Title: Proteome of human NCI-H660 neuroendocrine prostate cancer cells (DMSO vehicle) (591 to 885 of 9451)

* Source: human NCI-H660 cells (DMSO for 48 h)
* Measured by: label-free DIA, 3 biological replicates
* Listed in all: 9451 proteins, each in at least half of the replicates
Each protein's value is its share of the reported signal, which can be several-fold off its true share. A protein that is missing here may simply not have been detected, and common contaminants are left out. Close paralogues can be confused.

591. EEF1D, Elongation factor 1-delta	0.038%
592. FUBP1, Far upstream element-binding protein 1	0.038%
593. TOMM40, Mitochondrial import receptor subunit TOM40 homolog	0.038%
594. PSMC5, 26S proteasome regulatory subunit 8	0.038%
595. ARPC3, Actin-related protein 2/3 complex subunit 3	0.038%
596. LMAN1, Protein ERGIC-53	0.038%
597. IPO4, Importin-4	0.038%
598. GDF15, Growth/differentiation factor 15	0.038%
599. KIF5B, Kinesin-1 heavy chain	0.038%
600. ELOC, Elongin-C	0.038%
601. TMCO1, Calcium load-activated calcium channel	0.038%
602. BUB3, Mitotic checkpoint protein BUB3	0.038%
603. PTGR2, Prostaglandin reductase 2	0.038%
604. RPL32, Large ribosomal subunit protein eL32	0.037%
605. G3BP1, Ras GTPase-activating protein-binding protein 1	0.037%
606. VAPB, Vesicle-associated membrane protein-associated protein B/C	0.037%
607. TBCB, Tubulin-folding cofactor B	0.037%
608. ARRB1, Beta-arrestin-1	0.037%
609. NOLC1, Nucleolar and coiled-body phosphoprotein 1	0.037%
610. PRXL2A, Peroxiredoxin-like 2A	0.037%
611. FH, Fumarate hydratase, mitochondrial	0.037%
612. MPC2, Mitochondrial pyruvate carrier 2	0.037%
613. EIF2S3, Eukaryotic translation initiation factor 2 subunit 3	0.037%
614. PNP, Purine nucleoside phosphorylase	0.037%
615. GMPS, GMP synthase [glutamine-hydrolyzing]	0.037%
616. ISYNA1, Inositol-3-phosphate synthase 1	0.037%
617. NOP56, Nucleolar protein 56	0.037%
618. PAFAH1B3, Platelet-activating factor acetylhydrolase IB subunit alpha1	0.037%
619. FLNA, Filamin-A	0.037%
620. COMTD1, Catechol O-methyltransferase domain-containing protein 1	0.036%
621. GART, Trifunctional purine biosynthetic protein adenosine-3	0.036%
622. FLOT1, Flotillin-1	0.036%
623. BAZ1B, Tyrosine-protein kinase BAZ1B	0.036%
624. TXNL1, Thioredoxin-like protein 1	0.036%
625. SUMF2, Inactive C-alpha-formylglycine-generating enzyme 2	0.036%
626. GLRX3, Glutaredoxin-3	0.036%
627. AIFM1, Apoptosis-inducing factor 1, mitochondrial	0.036%
628. PSMD2, 26S proteasome non-ATPase regulatory subunit 2	0.036%
629. C11orf54, Ester hydrolase C11orf54	0.036%
630. PPIB, Peptidyl-prolyl cis-trans isomerase B	0.036%
631. MRPL11, Large ribosomal subunit protein uL11m	0.036%
632. AP1M2, AP-1 complex subunit mu-2	0.036%
633. TMX1, Thioredoxin-related transmembrane protein 1	0.036%
634. PIGS, GPI-anchor transamidase component PIGS	0.036%
635. TMEM167A, Protein kish-A	0.036%
636. CCT5, T-complex protein 1 subunit epsilon	0.036%
637. DDX50, ATP-dependent RNA helicase DDX50	0.036%
638. RECQL, ATP-dependent DNA helicase Q1	0.035%
639. VPS4B, Vacuolar protein sorting-associated protein 4B	0.035%
640. UPF1, Regulator of nonsense transcripts 1	0.035%
641. DDX18, ATP-dependent RNA helicase DDX18	0.035%
642. SAFB2, Scaffold attachment factor B2	0.035%
643. NME2, Nucleoside diphosphate kinase B	0.035%
644. UBE2N, Ubiquitin-conjugating enzyme E2 N	0.035%
645. HSPH1, Heat shock protein 105 kDa	0.035%
646. CTSD, Cathepsin D	0.035%
647. PDIA6, Protein disulfide-isomerase A6	0.035%
648. MCM6, DNA replication licensing factor MCM6	0.035%
649. AK2, Adenylate kinase 2, mitochondrial	0.035%
650. PABPC4, Polyadenylate-binding protein 4	0.035%
651. ABCF1, ATP-binding cassette sub-family F member 1	0.035%
652. ACAA2, 3-ketoacyl-CoA thiolase, mitochondrial	0.035%
653. YWHAG, 14-3-3 protein gamma	0.035%
654. BLVRA, Biliverdin reductase A	0.035%
655. NEDD8, Ubiquitin-like protein NEDD8	0.035%
656. VPS35, Vacuolar protein sorting-associated protein 35	0.035%
657. RNH1, Ribonuclease inhibitor	0.035%
658. CIRBP, Cold-inducible RNA-binding protein	0.035%
659. MGST3, Glutathione S-transferase 3, mitochondrial	0.034%
660. PSMD1, 26S proteasome non-ATPase regulatory subunit 1	0.034%
661. ALDH9A1, 4-trimethylaminobutyraldehyde dehydrogenase	0.034%
662. AFG3L2, Mitochondrial inner membrane m-AAA protease component AFG3L2	0.034%
663. PPP1CA, Serine/threonine-protein phosphatase PP1-alpha catalytic subunit	0.034%
664. PAFAH1B1, Platelet-activating factor acetylhydrolase IB subunit beta	0.034%
665. RPL26, Large ribosomal subunit protein uL24	0.034%
666. PDS5B, Sister chromatid cohesion protein PDS5 homolog B	0.034%
667. PRMT1, Protein arginine N-methyltransferase 1	0.034%
668. CAPZA2, F-actin-capping protein subunit alpha-2	0.034%
669. ATAD3A, ATPase family AAA domain-containing protein 3A	0.034%
670. SERPINB1, Leukocyte elastase inhibitor	0.034%
671. IDI1, Isopentenyl-diphosphate Delta-isomerase 1	0.034%
672. SMCHD1, Structural maintenance of chromosomes flexible hinge domain-containing protein 1	0.034%
673. AHSA1, Activator of 90 kDa heat shock protein ATPase homolog 1	0.034%
674. MTDH, Protein LYRIC	0.034%
675. HM13, Signal peptide peptidase	0.034%
676. COPB1, Coatomer subunit beta	0.034%
677. TMED9, Transmembrane emp24 domain-containing protein 9	0.033%
678. RRAGC, Ras-related GTP-binding protein C	0.033%
679. MOGS, Mannosyl-oligosaccharide glucosidase	0.033%
680. IDH3B, Isocitrate dehydrogenase [NAD] subunit beta, mitochondrial	0.033%
681. ARG2, Arginase-2, mitochondrial	0.033%
682. PCYOX1, Prenylcysteine oxidase 1	0.033%
683. RBM14, RNA-binding protein 14	0.033%
684. PSMA1, Proteasome subunit alpha type-1	0.033%
685. PSMC6, 26S proteasome regulatory subunit 10B	0.033%
686. GGCT, Gamma-glutamylcyclotransferase	0.033%
687. GPD2, Glycerol-3-phosphate dehydrogenase, mitochondrial	0.033%
688. PYGB, Glycogen phosphorylase, brain form	0.033%
689. ADAR, Double-stranded RNA-specific adenosine deaminase	0.033%
690. NDUFB10, NADH dehydrogenase [ubiquinone] 1 beta subcomplex subunit 10	0.032%
691. DNM2, Dynamin-2	0.032%
692. PPIH, Peptidyl-prolyl cis-trans isomerase H	0.032%
693. SAFB, Scaffold attachment factor B1	0.032%
694. PYCR1, Pyrroline-5-carboxylate reductase 1, mitochondrial	0.032%
695. TXNRD1, Thioredoxin reductase 1, cytoplasmic	0.032%
696. PSMB2, Proteasome subunit beta type-2	0.032%
697. NDUFB9, NADH dehydrogenase [ubiquinone] 1 beta subcomplex subunit 9	0.032%
698. SF3B3, Splicing factor 3B subunit 3	0.032%
699. NDUFS2, NADH dehydrogenase [ubiquinone] iron-sulfur protein 2, mitochondrial	0.032%
700. ARAP1, Arf-GAP with Rho-GAP domain, ANK repeat and PH domain-containing protein 1	0.032%
701. CSNK1A1, Casein kinase I isoform alpha	0.032%
702. HLA-A, HLA class I histocompatibility antigen, A alpha chain	0.032%
703. COX7C, Cytochrome c oxidase subunit 7C, mitochondrial	0.032%
704. DUT, Deoxyuridine 5'-triphosphate nucleotidohydrolase, mitochondrial	0.031%
705. CPT2, Carnitine O-palmitoyltransferase 2, mitochondrial	0.031%
706. ANP32B, Acidic leucine-rich nuclear phosphoprotein 32 family member B	0.031%
707. ATP6V1A, V-type proton ATPase catalytic subunit A	0.031%
708. VRK1, Serine/threonine-protein kinase VRK1	0.031%
709. ASS1, Argininosuccinate synthase	0.031%
710. RPF2, Ribosome production factor 2 homolog	0.031%
711. SH3BGRL3, SH3 domain-binding glutamic acid-rich-like protein 3	0.031%
712. TALDO1, Transaldolase	0.031%
713. ATP5F1C, ATP synthase F(1) complex subunit gamma, mitochondrial	0.031%
714. SPCS3, Signal peptidase complex subunit 3	0.031%
715. PEPD, Xaa-Pro dipeptidase	0.031%
716. MRPL19, Large ribosomal subunit protein bL19m	0.031%
717. CAPNS1, Calpain small subunit 1	0.031%
718. PRPSAP2, Phosphoribosyl pyrophosphate synthase-associated protein 2	0.031%
719. RBBP5, Retinoblastoma-binding protein 5	0.031%
720. EIF2AK2, Interferon-induced, double-stranded RNA-activated protein kinase	0.031%
721. CHMP4B, Charged multivesicular body protein 4b	0.031%
722. MAPK13, Mitogen-activated protein kinase 13	0.031%
723. COPB2, Coatomer subunit beta'	0.031%
724. VKORC1L1, Vitamin K epoxide reductase complex subunit 1-like protein 1	0.031%
725. GTF2I, General transcription factor II-I	0.031%
726. SRP14, Signal recognition particle 14 kDa protein	0.03%
727. ETFB, Electron transfer flavoprotein subunit beta	0.03%
728. HINT1, Adenosine 5'-monophosphoramidase HINT1	0.03%
729. PRPF8, Pre-mRNA-processing-splicing factor 8	0.03%
730. HSDL2, Hydroxysteroid dehydrogenase-like protein 2	0.03%
731. GLOD4, Glyoxalase domain-containing protein 4	0.03%
732. PFN2, Profilin-2	0.03%
733. CDIPT, CDP-diacylglycerol--inositol 3-phosphatidyltransferase	0.03%
734. NPC2, NPC intracellular cholesterol transporter 2	0.03%
735. PSMD9, 26S proteasome non-ATPase regulatory subunit 9	0.03%
736. GOT1, Aspartate aminotransferase, cytoplasmic	0.03%
737. SEPHS1, Selenide, water dikinase 1	0.03%
738. UGP2, UTP--glucose-1-phosphate uridylyltransferase	0.03%
739. MRPL41, Large ribosomal subunit protein mL41	0.03%
740. IMMT, MICOS complex subunit MIC60	0.03%
741. MDK, Midkine	0.03%
742. GORASP2, Golgi reassembly-stacking protein 2	0.03%
743. TRA2B, Transformer-2 protein homolog beta	0.03%
744. MRPS9, Small ribosomal subunit protein uS9m	0.03%
745. EIF3F, Eukaryotic translation initiation factor 3 subunit F	0.03%
746. TLN1, Talin-1	0.03%
747. TIPRL, TIP41-like protein	0.03%
748. VAT1, Synaptic vesicle membrane protein VAT-1 homolog	0.03%
749. SSR4, Translocon-associated protein subunit delta	0.03%
750. ME2, NAD-dependent malic enzyme, mitochondrial	0.03%
751. FAM120C, Constitutive coactivator of PPAR-gamma-like protein 2	0.029%
752. PDIA4, Protein disulfide-isomerase A4	0.029%
753. DNAJC10, DnaJ homolog subfamily C member 10	0.029%
754. TAPBP, Tapasin	0.029%
755. PFKFB2, 6-phosphofructo-2-kinase/fructose-2,6-bisphosphatase 2	0.029%
756. ACOT7, Cytosolic acyl coenzyme A thioester hydrolase	0.029%
757. TRAP1, Heat shock protein 75 kDa, mitochondrial	0.029%
758. SCARB2, Lysosome membrane protein 2	0.029%
759. MRPL9, Large ribosomal subunit protein bL9m	0.029%
760. GNA11, Guanine nucleotide-binding protein subunit alpha-11	0.029%
761. SFXN1, Sideroflexin-1	0.029%
762. SUCLG1, Succinate--CoA ligase [ADP/GDP-forming] subunit alpha, mitochondrial	0.029%
763. GBA1, Lysosomal acid glucosylceramidase	0.029%
764. BDH1, D-beta-hydroxybutyrate dehydrogenase, mitochondrial	0.029%
765. LSM2, U6 snRNA-associated Sm-like protein LSm2	0.029%
766. ATP5ME, ATP synthase F(0) complex subunit e, mitochondrial	0.029%
767. EIF6, Eukaryotic translation initiation factor 6	0.029%
768. DRG1, Developmentally-regulated GTP-binding protein 1	0.029%
769. ISOC2, Isochorismatase domain-containing protein 2	0.029%
770. AFAP1L2, Actin filament-associated protein 1-like 2	0.029%
771. RPL28, Large ribosomal subunit protein eL28	0.029%
772. PSMB4, Proteasome subunit beta type-4	0.028%
773. ARF6, ADP-ribosylation factor 6	0.028%
774. ALDH3A2, Aldehyde dehydrogenase family 3 member A2	0.028%
775. BSG, Basigin	0.028%
776. GAR1, H/ACA ribonucleoprotein complex subunit 1	0.028%
777. NHLRC2, NHL repeat-containing protein 2	0.028%
778. CHD4, Chromodomain-helicase-DNA-binding protein 4	0.028%
779. SEC61A1, Protein transport protein Sec61 subunit alpha isoform 1	0.028%
780. BOLA2, BolA-like protein 2	0.028%
781. CNPY2, Protein canopy homolog 2	0.028%
782. GSTZ1, Maleylacetoacetate isomerase	0.028%
783. CACYBP, Calcyclin-binding protein	0.028%
784. NSDHL, Sterol-4-alpha-carboxylate 3-dehydrogenase, decarboxylating	0.028%
785. SEPTIN11, Septin-11	0.028%
786. L1RE1, LINE-1 retrotransposable element ORF1 protein	0.028%
787. ACSL3, Fatty acid CoA ligase Acsl3	0.028%
788. CBR1, Carbonyl reductase [NADPH] 1	0.028%
789. VDAC3, Non-selective voltage-gated ion channel VDAC3	0.028%
790. DAZAP1, DAZ-associated protein 1	0.028%
791. TPT1, Translationally-controlled tumor protein	0.028%
792. PIGK, GPI-anchor transamidase	0.028%
793. PDS5A, Sister chromatid cohesion protein PDS5 homolog A	0.028%
794. PPP6C, Serine/threonine-protein phosphatase 6 catalytic subunit	0.028%
795. NUP155, Nuclear pore complex protein Nup155	0.028%
796. CRYZ, Quinone oxidoreductase	0.028%
797. SOD1, Superoxide dismutase [Cu-Zn]	0.028%
798. ANXA6, Annexin A6	0.028%
799. CD63, CD63 antigen	0.028%
800. GPAA1, GPI-anchor transamidase component GPAA1	0.028%
801. ACTL6A, Actin-like protein 6A	0.027%
802. IPO7, Importin-7	0.027%
803. NIPSNAP3A, Protein NipSnap homolog 3A	0.027%
804. ARHGEF2, Rho guanine nucleotide exchange factor 2	0.027%
805. PRMT5, Protein arginine N-methyltransferase 5	0.027%
806. ERH, Enhancer of rudimentary homolog	0.027%
807. MRPL47, Large ribosomal subunit protein uL29m	0.027%
808. CPLX2, Complexin-2	0.027%
809. HDGFL2, Hepatoma-derived growth factor-related protein 2	0.027%
810. GSDMD, Gasdermin-D	0.027%
811. PSMD5, 26S proteasome non-ATPase regulatory subunit 5	0.027%
812. SNRPD1, Small nuclear ribonucleoprotein Sm D1	0.027%
813. GSTM3, Glutathione S-transferase Mu 3	0.027%
814. CD81, CD81 antigen	0.027%
815. SPINT2, Kunitz-type protease inhibitor 2	0.027%
816. MTX2, Metaxin-2	0.027%
817. GFUS, GDP-L-fucose synthase	0.027%
818. PLEC, Plectin	0.027%
819. AP1G1, AP-1 complex subunit gamma-1	0.027%
820. COPG1, Coatomer subunit gamma-1	0.027%
821. ATAD2, ATPase family AAA domain-containing protein 2	0.027%
822. PSMC2, 26S proteasome regulatory subunit 7	0.027%
823. PSMB1, Proteasome subunit beta type-1	0.027%
824. CAMK2G, Calcium/calmodulin-dependent protein kinase type II subunit gamma	0.027%
825. ENO2, Gamma-enolase	0.027%
826. FDPS, Farnesyl pyrophosphate synthase	0.027%
827. NUP205, Nuclear pore complex protein Nup205	0.027%
828. XPOT, Exportin-T	0.027%
829. DDC, Aromatic-L-amino-acid decarboxylase	0.027%
830. NDUFB1, NADH dehydrogenase [ubiquinone] 1 beta subcomplex subunit 1	0.027%
831. PPIF, Peptidyl-prolyl cis-trans isomerase F, mitochondrial	0.027%
832. HK1, Hexokinase-1	0.026%
833. MAPK1, Mitogen-activated protein kinase 1	0.026%
834. CLIC4, Chloride intracellular channel protein 4	0.026%
835. SRP9, Signal recognition particle 9 kDa protein	0.026%
836. RANBP3, Ran-binding protein 3	0.026%
837. ZFPL1, Zinc finger protein-like 1	0.026%
838. API5, Apoptosis inhibitor 5	0.026%
839. EIF2S1, Eukaryotic translation initiation factor 2 subunit 1	0.026%
840. PTTG1IP, Pituitary tumor-transforming gene 1 protein-interacting protein	0.026%
841. PSMC1, 26S proteasome regulatory subunit 4	0.026%
842. RUVBL2, RuvB-like 2	0.026%
843. NDUFA4, Cytochrome c oxidase subunit NDUFA4	0.026%
844. PPP2R5D, Serine/threonine-protein phosphatase 2A 56 kDa regulatory subunit delta isoform	0.026%
845. RFC2, Replication factor C subunit 2	0.026%
846. CYCS, Cytochrome c	0.026%
847. AFG2A, ATPase family gene 2 protein homolog A	0.026%
848. PRPF6, Pre-mRNA-processing factor 6	0.026%
849. USP9X, Ubiquitin carboxyl-terminal hydrolase 9X	0.026%
850. TXNDC5, Thioredoxin domain-containing protein 5	0.026%
851. ALDH18A1, Delta-1-pyrroline-5-carboxylate synthase	0.026%
852. DNAJC11, DnaJ homolog subfamily C member 11	0.026%
853. AACS, Acetoacetyl-CoA synthetase	0.026%
854. TMEM33, Transmembrane protein 33	0.026%
855. ARFGEF1, Brefeldin A-inhibited guanine nucleotide-exchange protein 1	0.026%
856. GSR, Glutathione reductase, mitochondrial	0.026%
857. NDUFS1, NADH-ubiquinone oxidoreductase 75 kDa subunit, mitochondrial	0.026%
858. RAVER1, Ribonucleoprotein PTB-binding 1	0.026%
859. ATP6V1H, V-type proton ATPase subunit H	0.026%
860. CDK2, Cyclin-dependent kinase 2	0.026%
861. RANBP1, Ran-specific GTPase-activating protein	0.026%
862. PSME3, Proteasome activator complex subunit 3	0.026%
863. HCFC1, Host cell factor 1	0.026%
864. SNX3, Sorting nexin-3	0.026%
865. SRSF10, Serine/arginine-rich splicing factor 10	0.026%
866. XRN2, 5'-3' exoribonuclease 2	0.026%
867. SRRT, Serrate RNA effector molecule homolog	0.026%
868. COLGALT1, Procollagen galactosyltransferase 1	0.026%
869. DKC1, H/ACA ribonucleoprotein complex subunit DKC1	0.026%
870. HDAC1, Histone deacetylase 1	0.026%
871. AIP, AH receptor-interacting protein	0.026%
872. DBI, Acyl-CoA-binding protein	0.025%
873. PSMD13, 26S proteasome non-ATPase regulatory subunit 13	0.025%
874. PTPN1, Tyrosine-protein phosphatase non-receptor type 1	0.025%
875. MDC1, Mediator of DNA damage checkpoint protein 1	0.025%
876. LACTB2, Endoribonuclease LACTB2	0.025%
877. CUL4B, Cullin-4B	0.025%
878. HSPA14, Heat shock 70 kDa protein 14	0.025%
879. FAM98C, Protein FAM98C	0.025%
880. GDI1, Rab GDP dissociation inhibitor alpha	0.025%
881. PTDSS1, Phosphatidylserine synthase 1	0.025%
882. FKBP4, Peptidyl-prolyl cis-trans isomerase FKBP4	0.025%
883. VPS26A, Vacuolar protein sorting-associated protein 26A	0.025%
884. THOC2, THO complex subunit 2	0.025%
885. LARP1, La-related protein 1	0.025%